# Glycine max LOC100791298 – Glutamyl-tRNA synthetase

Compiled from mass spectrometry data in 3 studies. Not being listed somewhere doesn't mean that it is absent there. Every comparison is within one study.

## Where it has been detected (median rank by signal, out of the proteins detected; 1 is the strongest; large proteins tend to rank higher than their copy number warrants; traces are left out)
  root; #1500 of 5500 (1 study)
  alternative protein food; #1500 of 4300 (1 study)
  leaf; #3000 of 7200 (1 study)